## Staphylococcus aureus glnA – Glutamine synthetase [A0A0H2XHM8]

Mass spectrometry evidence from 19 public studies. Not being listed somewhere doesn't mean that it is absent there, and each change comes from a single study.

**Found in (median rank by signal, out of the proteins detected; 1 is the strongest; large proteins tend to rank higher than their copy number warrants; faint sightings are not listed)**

  cultured cells | no. 60 of 1200 (14 studies, middle half 36 to 110)

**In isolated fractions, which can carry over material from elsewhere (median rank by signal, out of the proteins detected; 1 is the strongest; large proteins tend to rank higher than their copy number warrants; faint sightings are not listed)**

  cultured cells, cytoplasm | no. 20 of 730 (1 study)
  cultured cells, insoluble fraction | no. 36 of 600 (1 study)
  cultured cells, culture medium | no. 140 of 500 (3 studies, 75 to 140)

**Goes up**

  Staphylococcus aureus JE2 (MRSA) cultures grown on agar; growth on bovine serum vs growth on BHI: 6.8-fold (n=5)

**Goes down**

  Staphylococcus aureus strain BPH2760 cultured cells; pooled human serum (2 h) vs RPMI 1640 medium (2 h): 2.2-fold (n=6)
  Staphylococcus aureus strain BPH2819 cultured cells; pooled human serum (2 h) vs RPMI 1640 medium (2 h): 2.2-fold (n=6)
  S. aureus Newman cultured in TSB; crizotinib (0.5x MIC, 1 h) vs untreated: 1.7-fold (n=3)
  Staphylococcus aureus USA300 Lac (JE2) cells; 6 µM L15 (5 h) vs DMSO: 1.6-fold (n=4)
  Staphylococcus aureus JE2 (MRSA) cultures grown on agar; growth in milk vs growth on bovine serum: 6.1-fold (n=5)